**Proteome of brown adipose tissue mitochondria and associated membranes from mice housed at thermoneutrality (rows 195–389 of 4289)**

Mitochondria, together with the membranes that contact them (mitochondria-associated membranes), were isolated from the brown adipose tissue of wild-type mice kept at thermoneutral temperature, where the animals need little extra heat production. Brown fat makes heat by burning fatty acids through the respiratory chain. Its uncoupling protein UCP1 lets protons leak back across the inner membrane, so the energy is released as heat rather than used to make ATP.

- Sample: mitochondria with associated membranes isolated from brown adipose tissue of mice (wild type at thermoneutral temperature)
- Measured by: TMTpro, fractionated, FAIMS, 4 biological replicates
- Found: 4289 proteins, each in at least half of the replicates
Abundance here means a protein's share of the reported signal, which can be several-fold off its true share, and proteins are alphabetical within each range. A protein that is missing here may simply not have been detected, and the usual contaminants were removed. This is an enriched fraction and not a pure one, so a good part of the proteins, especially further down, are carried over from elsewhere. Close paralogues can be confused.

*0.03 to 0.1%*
- ATP-binding cassette sub-family B member 10, mitochondrial (Abcb10) | usual location: mitochondrion
- Mitochondrial potassium channel ATP-binding subunit (Abcb8) | usual location: mitochondrion
- Acetyl-CoA carboxylase 1 (Acaca) | usual location: cytoplasm and cytosol
- Acetyl-CoA carboxylase 2 (Acacb) | usual location: mitochondrion
- Acyl-CoA dehydrogenase family member 11 (Acad11) | usual location: peroxisome and mitochondrion
- Acyl-Coenzyme A dehydrogenase family, member 12 (Acad12)
- Isoform of Q9D7B6, Isobutyryl-CoA dehydrogenase, mitochondrial (Acad8)
- Short/branched chain specific acyl-CoA dehydrogenase, mitochondrial (Acadsb) | usual location: mitochondrion
- Acyl-coenzyme A thioesterase 2, mitochondrial (Acot2) | usual location: mitochondrion
- Acyl-coenzyme A thioesterase 9, mitochondrial (Acot9) | usual location: mitochondrion
- Peroxisomal acyl-coenzyme A oxidase 1 (Acox1) | usual location: peroxisome
- Medium-chain acyl-CoA ligase ACSF2, mitochondrial (Acsf2) | usual location: mitochondrion
- Malonate--CoA ligase ACSF3, mitochondrial (Acsf3) | usual location: mitochondrion
- Acyl-CoA synthetase short-chain family member 3, mitochondrial (Acss3) | usual location: mitochondrion
- Alpha-actinin-2 (Actn2) | usual location: cytoplasm and myofibril
- Alpha-actinin-3 (Actn3)
- AFG1-like ATPase (Afg1l) | usual location: mitochondrion
- Acylglycerol kinase, mitochondrial (Agk) | usual location: mitochondrion
- 1-acyl-sn-glycerol-3-phosphate acyltransferase gamma (Agpat3) | usual location: endoplasmic reticulum and nucleus
- Aldo-keto reductase family 1, member B10 (aldose reductase) (Akr1b10)
- 5-aminolevulinate synthase, non-specific, mitochondrial (Alas1) | usual location: mitochondrion
- Succinate-semialdehyde dehydrogenase, mitochondrial (Aldh5a1) | usual location: mitochondrion
- 4-trimethylaminobutyraldehyde dehydrogenase (Aldh9a1) | usual location: cytoplasm and cytosol
- Annexin A2 (Anxa2) | usual location: secreted and extracellular space
- Annexin A4 (Anxa4) | usual location: zymogen granule membrane
- Amine oxidase [copper-containing] 3 (Aoc3) | usual location: cell membrane
- MICOS complex subunit Mic27 (Apool) | usual location: mitochondrion
- Sodium/potassium-transporting ATPase subunit alpha-1 (Atp1a1) | usual location: cell membrane and basolateral cell membrane
- Sodium/potassium-transporting ATPase subunit alpha-2 (Atp1a2) | usual location: membrane and cell membrane
- ATP synthase F(1) complex subunit gamma, mitochondrial (Atp5f1c) | usual location: mitochondrion
- ATP synthase peripheral stalk subunit b, mitochondrial (Atp5pb) | usual location: mitochondrion
- ATP synthase peripheral stalk subunit d, mitochondrial (Atp5pd) | usual location: mitochondrion
- ATP synthase peripheral stalk subunit OSCP, mitochondrial (Atp5po) | usual location: mitochondrion
- B-cell receptor-associated protein 31 (Bcap31) | usual location: endoplasmic reticulum
- Branched-chain-amino-acid aminotransferase, mitochondrial (Bcat2) | usual location: mitochondrion
- 2-oxoisovalerate dehydrogenase subunit beta, mitochondrial (Bckdhb) | usual location: mitochondrion
- Serine hydrolase BPHL (Bphl) | usual location: mitochondrion
- 3'(2'),5'-bisphosphate nucleotidase 1 (Bpnt1)
- Calumenin (Calu) | usual location: endoplasmic reticulum and Golgi
- Caveolin-1 (Cav1) | usual location: Golgi and cell membrane
- Caveolae-associated protein 1 (Cavin1) | usual location: membrane and caveola
- T-complex protein 1 subunit theta (Cct8) | usual location: cytoplasm and cytoskeleton
- Choline dehydrogenase, mitochondrial (Chdh) | usual location: mitochondrion
- CDGSH iron-sulfur domain-containing protein 1 (Cisd1) | usual location: mitochondrion
- ATP-dependent clpX-like chaperone, mitochondrial (Clpx) | usual location: mitochondrion
- Collagen alpha-1(VI) chain (Col6a1) | usual location: secreted and extracellular space
- Collagen, type VI, alpha 3 (Col6a3)
- Coenzyme Q10A (Coq10a)
- Ubiquinone biosynthesis monooxygenase COQ6, mitochondrial (Coq6) | usual location: mitochondrion and Golgi
- Ubiquinone biosynthesis protein COQ9, mitochondrial (Coq9) | usual location: mitochondrion
- Cytochrome c oxidase subunit 5B, mitochondrial (Cox5b) | usual location: mitochondrion
- Catenin alpha-1 (Ctnna1) | usual location: cytoplasm and cytoskeleton
- NADH-cytochrome b5 reductase 3 (Cyb5r3) | usual location: endoplasmic reticulum and mitochondrion
- Desmin (Des) | usual location: cytoplasm and myofibril
- Dehydrogenase/reductase SDR family member 4 (Dhrs4) | usual location: peroxisome
- DnaJ homolog subfamily A member 3, mitochondrial (Dnaja3) | usual location: mitochondrion and cytoplasm
- DnaJ homolog subfamily C member 11 (Dnajc11) | usual location: mitochondrion
- Ethylmalonyl-CoA decarboxylase (Echdc1) | usual location: cytoplasm and cytosol
- Elongation factor 1-alpha 2 (Eef1a2) | usual location: endoplasmic reticulum
- Elongation factor 1-gamma (Eef1g)
- EH domain-containing protein 2 (Ehd2) | usual location: cell membrane and membrane
- Alpha-enolase (Eno1) | usual location: cytoplasm and cell membrane
- Protein 4.1 (Epb41) | usual location: nucleus and cytoplasm
- Bifunctional epoxide hydrolase 2 (Ephx2) | usual location: cytoplasm and peroxisome
- Extended synaptotagmin-1 (Esyt1) | usual location: endoplasmic reticulum and cell membrane
- Fibrillin-1 (Fbn1) | usual location: secreted and extracellular space
- Fibrinogen beta chain (Fgb) | usual location: secreted
- Fibrinogen gamma chain (Fgg) | usual location: secreted
- Filamin-B (Flnb) | usual location: cytoplasm and cell cortex
- Neutral alpha-glucosidase AB (Ganab) | usual location: endoplasmic reticulum and Golgi
- Glyceraldehyde-3-phosphate dehydrogenase (Gapdh) | usual location: cytoplasm and cytosol
- Glyoxalase domain-containing protein 4 (Glod4) | usual location: mitochondrion
- Glycerol-3-phosphate dehydrogenase [NAD(+)], cytoplasmic (Gpd1) | usual location: cytoplasm
- Glutathione peroxidase 1 (Gpx1) | usual location: cytoplasm and mitochondrion
- GrpE protein homolog 1, mitochondrial (Grpel1) | usual location: mitochondrion
- Gelsolin (Gsn) | usual location: cytoplasm and cytoskeleton
- Glutathione S-transferase kappa 1 (Gstk1) | usual location: mitochondrion
- Histone H1.3 (H1-3) | usual location: nucleus and chromosome
- Histone H1.5 (H1-5) | usual location: nucleus and chromosome
- Histone H2AX (H2ax) | usual location: nucleus and chromosome
- Histone H3.1 (H3c1) | usual location: nucleus and chromosome
- 3-hydroxyisobutyrate dehydrogenase, mitochondrial (Hibadh) | usual location: mitochondrion
- Heterogeneous nuclear ribonucleoproteins A2/B1 (Hnrnpa2b1) | usual location: nucleus and nucleoplasm
- Heterogeneous nuclear ribonucleoprotein K (Hnrnpk) | usual location: cytoplasm and nucleus
- Heterogeneous nuclear ribonucleoprotein M (Hnrnpm) | usual location: nucleus
- Isoform of O08756, 3-hydroxyacyl-CoA dehydrogenase type-2 (Hsd17b10)
- Heat shock protein HSP 90-beta (Hsp90ab1) | usual location: cytoplasm and melanosome
- Hypoxia up-regulated protein 1 (Hyou1) | usual location: endoplasmic reticulum
- Ras GTPase-activating-like protein IQGAP1 (Iqgap1) | usual location: cell membrane and nucleus
- Inositol 1,4,5-trisphosphate-gated calcium channel ITPR1 (Itpr1) | usual location: endoplasmic reticulum and cytoplasmic vesicle
- Inositol 1,4,5-trisphosphate-gated calcium channel ITPR2 (Itpr2) | usual location: endoplasmic reticulum and cytoplasmic vesicle
- Lysine--tRNA ligase (Kars1) | usual location: cytoplasm and cytosol
- Alpha-ketoglutarate dehydrogenase component 4 (Kgd4) | usual location: mitochondrion
- Kynurenine--oxoglutarate transaminase 3 (Kyat3)
- Isoform of P02468, Laminin subunit gamma-1 (Lamc1)
- Probable leucine--tRNA ligase, mitochondrial (Lars2) | usual location: mitochondrion
- Probable D-lactate dehydrogenase, mitochondrial (Ldhd) | usual location: mitochondrion
- LETM1 domain-containing protein 1 (Letmd1) | usual location: mitochondrion and nucleus
- Lamin-B1 (Lmnb1) | usual location: nucleus
- Amine oxidase [flavin-containing] B (Maob) | usual location: mitochondrion
- Mitochondrial calcium uniporter regulator 1 (Mcur1) | usual location: mitochondrion
- Malate dehydrogenase, cytoplasmic (Mdh1) | usual location: cytoplasm and cytosol
- NADP-dependent malic enzyme, mitochondrial (Me3) | usual location: mitochondrion
- Mitofusin-2 (Mfn2) | usual location: mitochondrion
- Mitochondrial intermediate peptidase (Mipep) | usual location: mitochondrion
- Malonyl-CoA decarboxylase, mitochondrial (Mlycd) | usual location: cytoplasm and mitochondrion
- Methylmalonic aciduria type A homolog, mitochondrial (Mmaa) | usual location: mitochondrion and cytoplasm
- Mitochondrial pyruvate carrier 1 (Mpc1) | usual location: mitochondrion
- Mitochondrial pyruvate carrier 2 (Mpc2) | usual location: mitochondrion
- Large ribosomal subunit protein uL11m (Mrpl11) | usual location: mitochondrion
- Large ribosomal subunit protein mL37 (Mrpl37) | usual location: mitochondrion
- Large ribosomal subunit protein mL45 (Mrpl45) | usual location: mitochondrion
- Small ribosomal subunit protein mS22 (Mrps22) | usual location: mitochondrion
- Mitochondrial carrier homolog 2 (Mtch2) | usual location: mitochondrion
- Translation initiation factor IF-2, mitochondrial (Mtif2) | usual location: mitochondrion
- NADH-ubiquinone oxidoreductase chain 4 (Mtnd4) | usual location: mitochondrion
- Metaxin-2 (Mtx2) | usual location: mitochondrion
- Myosin-binding protein C, slow-type (Mybpc1)
- Myosin-10 (Myh10) | usual location: cell projection and lamellipodium
- Myosin-14 (Myh14)
- Myosin-2 (Myh2) | usual location: cytoplasm and myofibril
- Myosin light chain 1/3, skeletal muscle isoform (Myl1)
- Myomesin-1 (Myom1) | usual location: cytoplasm and myofibril
- Myomesin 2 (Myom2)
- Nucleolin (Ncl) | usual location: nucleus and nucleolus
- NADH dehydrogenase [ubiquinone] 1 alpha subcomplex subunit 12 (Ndufa12) | usual location: mitochondrion
- NADH dehydrogenase [ubiquinone] 1 alpha subcomplex subunit 13 (Ndufa13) | usual location: mitochondrion and nucleus
- NADH dehydrogenase [ubiquinone] 1 alpha subcomplex subunit 2 (Ndufa2) | usual location: mitochondrion
- NADH dehydrogenase [ubiquinone] 1 alpha subcomplex subunit 6 (Ndufa6) | usual location: mitochondrion
- NADH dehydrogenase [ubiquinone] 1 alpha subcomplex subunit 7 (Ndufa7) | usual location: mitochondrion
- NADH dehydrogenase [ubiquinone] 1 alpha subcomplex subunit 8 (Ndufa8) | usual location: mitochondrion
- NADH dehydrogenase [ubiquinone] 1 beta subcomplex subunit 10 (Ndufb10) | usual location: mitochondrion
- NADH dehydrogenase [ubiquinone] 1 beta subcomplex subunit 11, mitochondrial (Ndufb11) | usual location: mitochondrion
- NADH dehydrogenase [ubiquinone] 1 beta subcomplex subunit 5, mitochondrial (Ndufb5) | usual location: mitochondrion
- NADH dehydrogenase [ubiquinone] 1 beta subcomplex subunit 7 (Ndufb7) | usual location: mitochondrion
- NADH dehydrogenase [ubiquinone] 1 beta subcomplex subunit 8, mitochondrial (Ndufb8) | usual location: mitochondrion
- NADH dehydrogenase [ubiquinone] 1 subunit C2 (Ndufc2) | usual location: mitochondrion
- NADH dehydrogenase [ubiquinone] iron-sulfur protein 6, mitochondrial (Ndufs6) | usual location: mitochondrion
- NADH dehydrogenase [ubiquinone] iron-sulfur protein 7, mitochondrial (Ndufs7) | usual location: mitochondrion
- NADH dehydrogenase [ubiquinone] flavoprotein 2, mitochondrial (Ndufv2) | usual location: mitochondrion
- Protein NipSnap homolog 2 (Nipsnap2) | usual location: mitochondrion and cytoplasm
- Omega-amidase NIT2 (Nit2) | usual location: cytoplasm
- Neurolysin, mitochondrial (Nln) | usual location: mitochondrion and cytoplasm
- Nucleoside diphosphate kinase A (Nme1) | usual location: cytoplasm and nucleus
- Vesicle-fusing ATPase (Nsf) | usual location: cytoplasm
- Ornithine aminotransferase, mitochondrial (Oat) | usual location: mitochondrion
- Parkinson disease protein 7 homolog (Park7) | usual location: cell membrane and cytoplasm
- Phosphoenolpyruvate carboxykinase [GTP], mitochondrial (Pck2) | usual location: mitochondrion
- [Pyruvate dehydrogenase (acetyl-transferring)] kinase isozyme 2, mitochondrial (Pdk2) | usual location: mitochondrion
- Phosphoglycerate kinase 1 (Pgk1) | usual location: cytoplasm and cytosol
- Mitochondrial-processing peptidase subunit alpha (Pmpca) | usual location: mitochondrion
- Mitochondrial-processing peptidase subunit beta (Pmpcb) | usual location: mitochondrion
- Polyribonucleotide nucleotidyltransferase 1, mitochondrial (Pnpt1) | usual location: cytoplasm and mitochondrion
- NADPH--cytochrome P450 reductase (Por) | usual location: endoplasmic reticulum
- Inorganic pyrophosphatase 2, mitochondrial (Ppa2) | usual location: mitochondrion
- Peptidyl-prolyl cis-trans isomerase A (Ppia) | usual location: cytoplasm and secreted
- Peroxiredoxin-1 (Prdx1) | usual location: cytoplasm
- Peroxiredoxin-5, mitochondrial (Prdx5) | usual location: mitochondrion and cytoplasm
- Proline dehydrogenase 1, mitochondrial (Prodh) | usual location: mitochondrion
- Small ribosomal subunit protein mS39 (Ptcd3) | usual location: mitochondrion
- Prostaglandin E synthase 2 (Ptges2) | usual location: Golgi and nucleus
- Prostaglandin reductase-3 (Ptgr3) | usual location: peroxisome
- Glycogen phosphorylase, brain form (Pygb)
- Glycogen phosphorylase, liver form (Pygl) | usual location: cytoplasm and cytosol
- Small ribosomal subunit protein RACK1 (Rack1) | usual location: cell membrane and cytoplasm
- Radixin (Rdx) | usual location: cell membrane and cytoplasm
- Regulator of microtubule dynamics protein 3 (Rmdn3) | usual location: mitochondrion and cytoplasm
- Large ribosomal subunit protein eL13 (Rpl13) | usual location: cytoplasm
- Large ribosomal subunit protein uL10 (Rplp0) | usual location: nucleus and cytoplasm
- Dolichyl-diphosphooligosaccharide--protein glycosyltransferase subunit 1 (Rpn1) | usual location: endoplasmic reticulum
- Small ribosomal subunit protein uS5 (Rps2) | usual location: cytoplasm and nucleus
- Small ribosomal subunit protein uS3 (Rps3) | usual location: cytoplasm and nucleus
- Small ribosomal subunit protein eS1 (Rps3a) | usual location: cytoplasm and nucleus
- Sterol carrier protein 2 (Scp2) | usual location: cytoplasm and peroxisome
- O-phosphoseryl-tRNA(Sec) selenium transferase (Sepsecs) | usual location: cytoplasm
- Serpin H1 (Serpinh1) | usual location: endoplasmic reticulum
- Electrogenic aspartate/glutamate antiporter SLC25A12, mitochondrial (Slc25a12) | usual location: mitochondrion
- Mitochondrial thiamine pyrophosphate carrier (Slc25a19) | usual location: mitochondrion
- Mitochondrial glutamate carrier 1 (Slc25a22) | usual location: mitochondrion
- ADP/ATP translocase 4 (Slc25a31) | usual location: mitochondrion and membrane
- Staphylococcal nuclease domain-containing protein 1 (Snd1) | usual location: cytoplasm and nucleus
- Mitochondrial inner membrane m-AAA protease component paraplegin (Spg7) | usual location: mitochondrion
- Stress-induced-phosphoprotein 1 (Stip1) | usual location: cytoplasm and nucleus
- Transcription factor A, mitochondrial (Tfam) | usual location: mitochondrion and nucleus
- Mitochondrial import inner membrane translocase subunit TIM50 (Timm50) | usual location: mitochondrion
- Triosephosphate isomerase (Tpi1) | usual location: cytoplasm
- Tubulin beta-3 chain (Tubb3) | usual location: cytoplasm and cytoskeleton
- Isoform of Q9JLT4, Thioredoxin-disulfide reductase (Txnrd2)
- Cytochrome b-c1 complex subunit 6, mitochondrial (Uqcrh) | usual location: mitochondrion
- Cytochrome b-c1 complex subunit 8 (Uqcrq) | usual location: mitochondrion
- Vesicle-associated membrane protein-associated protein A (Vapa) | usual location: endoplasmic reticulum and cell membrane
- Valine--tRNA ligase, mitochondrial (Vars2) | usual location: mitochondrion
- Intermembrane lipid transfer protein VPS13A (Vps13a) | usual location: mitochondrion and endoplasmic reticulum
- Intermembrane lipid transfer protein VPS13C (Vps13c) | usual location: mitochondrion and lipid droplet
- 14-3-3 protein epsilon (Ywhae) | usual location: nucleus and cytoplasm